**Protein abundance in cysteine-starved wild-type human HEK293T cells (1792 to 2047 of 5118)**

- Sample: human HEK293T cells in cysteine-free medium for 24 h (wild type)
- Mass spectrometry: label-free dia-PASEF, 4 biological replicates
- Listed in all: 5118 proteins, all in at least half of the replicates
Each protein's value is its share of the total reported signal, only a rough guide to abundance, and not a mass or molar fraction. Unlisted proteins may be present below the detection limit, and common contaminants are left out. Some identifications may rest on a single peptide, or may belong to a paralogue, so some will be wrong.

symbol,accession,abundance (ppm)
SPTY2D1,Q68D10,61
FAM133B,Q5BKY9,61
NXT2,Q9NPJ8,61
CYB5R3,P00387,61
MRTO4,Q9UKD2,61
NOC3L,Q8WTT2,61
SEC63,Q9UGP8,61
DDX46,Q7L014,61
FNBP4,Q8N3X1,61
ZC3H13,Q5T200,61
EPRS1,P07814,61
CDH2,P19022,61
SMU1,Q2TAY7,61
IFI30,P13284,61
CD276,Q5ZPR3,61
SCAMP2,O15127,61
RNF114,Q9Y508,61
ACSL4,O60488,61
ZNF787,Q6DD87,61
TES,Q9UGI8,61
CDC26,Q8NHZ8,61
HBS1L,Q9Y450,60
ATP6V0D1,P61421,60
SMC2,O95347,60
SUPT5H,O00267,60
COPG2,Q9UBF2,60
CISD1,Q9NZ45,60
MED22,Q15528,60
MICOS13,Q5XKP0,60
NOP53,Q9NZM5,60
BABAM1,Q9NWV8,60
SPEN,Q96T58,60
NIPBL,Q6KC79,60
ATXN2,Q99700,60
SEC61B,P60468,60
PEF1,Q9UBV8,60
ZNF579,Q8NAF0,60
RGS10,O43665,60
NDUFS3,O75489,60
SMC3,Q9UQE7,60
PLOD3,O60568,60
COPG1,Q9Y678,60
NOC2L,Q9Y3T9,60
TMF1,P82094,60
TUBAL3,A6NHL2,60
COLGALT1,Q8NBJ5,60
PPP4C,P60510,59
CDKN2AIPNL,Q96HQ2,59
SSR4,P51571,59
PRKAG1,P54619,59
NES,P48681,59
PRRC2B,Q5JSZ5,59
BZW1,Q7L1Q6,59
PAM16,Q9Y3D7,59
PAGR1,Q9BTK6,59
TACC1,O75410,59
SNRNP40,Q96DI7,59
FARSB,Q9NSD9,59
BAG4,O95429,59
RNF40,O75150,59
CKAP2,Q8WWK9,59
FDX2,Q6P4F2,59
ATRX,P46100,59
RPRD1A,Q96P16,59
GABARAPL2,P60520,59
RAB9A,P51151,59
HCCS,P53701,58
RFK,Q969G6,58
MIA3,Q5JRA6,58
PLBD2,Q8NHP8,58
SCOC,Q9UIL1,58
FSCN1,Q16658,58
OXCT1,P55809,58
WDR5,P61964,58
CNN2,Q99439,58
GPATCH11,Q8N954,58
ALCAM,Q13740,58
APBA2,Q99767,58
GAR1,Q9NY12,58
TRAPPC3,O43617,58
DYNC1LI1,Q9Y6G9,58
ZNF281,Q9Y2X9,57
XRN2,Q9H0D6,57
SEC24B,O95487,57
SLX4,Q8IY92,57
POFUT1,Q9H488,57
EXOSC3,Q9NQT5,57
COA3,Q9Y2R0,57
MIER1,Q8N108,57
NDUFB1,O75438,57
SIPA1,Q96FS4,57
MPI,P34949,57
BOP1,Q14137,57
PPP1R9B,Q96SB3,57
GTF3C6,Q969F1,57
VPS72,Q15906,57
CWC27,Q6UX04,57
USP15,Q9Y4E8,57
ILKAP,Q9H0C8,57
CPNE1,Q99829,57
EDC3,Q96F86,57
MED10,Q9BTT4,57
PTPA,Q15257,57
MRI1,Q9BV20,56
RRM2,P31350,56
TAF7,Q15545,56
PDCD6,O75340,56
FAM3C,Q92520,56
TIPRL,O75663,56
RAB1B,Q9H0U4,56
HDAC2,Q92769,56
IGF2BP3,O00425,56
NBN,O60934,56
COMT,P21964,56
CCDC32,Q9BV29,56
PDLIM5,Q96HC4,56
TMX1,Q9H3N1,56
CCDC91,Q7Z6B0,56
PAIP2B,Q9ULR5,56
PSME2,Q9UL46,56
PRPF4,O43172,56
KARS1,Q15046,56
CPSF3,Q9UKF6,56
ZNHIT3,Q15649,56
SAP30,O75446,56
TOP2A,P11388,56
EAPP,Q56P03,56
RPN1,P04843,56
C9orf40,Q8IXQ3,56
NDE1,Q9NXR1,56
GIGYF2,Q6Y7W6,56
FTH1,P02794,55
PRKAR1A,P10644,55
TOR1AIP1,Q5JTV8,55
RAB6A,P20340,55
SCRIB,Q14160,55
MSH2,P43246,55
LIMD2,Q9BT23,55
ARFIP2,P53365,55
IPO9,Q96P70,55
CEP128,Q6ZU80,55
DECR1,Q16698,55
NUP205,Q92621,55
ZFX,P17010,55
LEMD3,Q9Y2U8,55
CTNNA1,P35221,55
NHLRC2,Q8NBF2,55
UBE2K,P61086,55
VPS29,Q9UBQ0,55
DCTN3,O75935,55
ZNF629,Q9UEG4,55
G3BP2,Q9UN86,55
PPP5C,P53041,55
MRPS34,P82930,55
ANAPC13,Q9BS18,55
IST1,P53990,55
MAT2B,Q9NZL9,54
BRIX1,Q8TDN6,54
TLE3,Q04726,54
SLK,Q9H2G2,54
GPS1,Q13098,54
LRRC47,Q8N1G4,54
EYA3,Q99504,54
CLTCL1,P53675,54
HSPA14,Q0VDF9,54
USF1,P22415,54
PAIP2,Q9BPZ3,54
PPID,Q08752,54
MED11,Q9P086,54
LAMC1,P11047,54
ATG3,Q9NT62,54
POLR3K,Q9Y2Y1,54
INCENP,Q9NQS7,54
RAP1B,P61224,54
MAVS,Q7Z434,54
NAE1,Q13564,54
HNRNPUL1,Q9BUJ2,54
CISD2,Q8N5K1,54
GSR,P00390,54
RWDD4,Q6NW29,53
LAMTOR1,Q6IAA8,53
PRRC1,Q96M27,53
UBE2G2,P60604,53
OCLN,Q16625,53
JUP,P14923,53
G6PD,P11413,53
LIPA,P38571,53
VASP,P50552,53
IKBIP,Q70UQ0,53
CRTC3,Q6UUV7,53
SNAP23,O00161,53
GEMIN2,O14893,53
EDC4,Q6P2E9,53
DKC1,O60832,53
CSNK2A1,P68400,53
AASDHPPT,Q9NRN7,53
NUDT9,Q9BW91,53
MAD1L1,Q9Y6D9,53
PGLS,O95336,53
SQSTM1,Q13501,53
ATP5F1C,P36542,53
ZNF143,P52747,53
TCERG1,O14776,53
KPNA6,O60684,53
NUP88,Q99567,53
UBA3,Q8TBC4,53
FAM114A2,Q9NRY5,53
PDCD10,Q9BUL8,53
RBM5,P52756,53
IARS2,Q9NSE4,53
TRMT10C,Q7L0Y3,53
PPME1,Q9Y570,53
RNASEH2A,O75792,53
CLPP,Q16740,52
GTF2H5,Q6ZYL4,52
ARID1A,O14497,52
NKRF,O15226,52
ZNF771,Q7L3S4,52
FAM32A,Q9Y421,52
TRMT5,Q32P41,52
ATP5MG,O75964,52
LETM1,O95202,52
BABAM2,Q9NXR7,52
COPS5,Q92905,52
TSNAX,Q99598,52
METAP1,P53582,52
CRIPT,Q9P021,52
AAGAB,Q6PD74,52
NUP155,O75694,52
ERLIN2,O94905,52
ACSL3,O95573,52
HARS1,P12081,52
C2orf49,Q9BVC5,52
GINS2,Q9Y248,52
PRR3,P79522,52
UBE2C,O00762,52
NCBP1,Q09161,52
SPDL1,Q96EA4,52
DDX19A,Q9NUU7,52
CDKN2AIP,Q9NXV6,52
PAXX,Q9BUH6,51
COMMD8,Q9NX08,51
NUDCD1,Q96RS6,51
PLRG1,O43660,51
PYCR1,P32322,51
OTUD5,Q96G74,51
CWC25,Q9NXE8,51
ERCC6L,Q2NKX8,51
OS9,Q13438,51
RFC4,P35249,51
MED30,Q96HR3,51
NUP54,Q7Z3B4,51
FEN1,P39748,51
WDR36,Q8NI36,51
GNL3,Q9BVP2,51
MAP2K2,P36507,51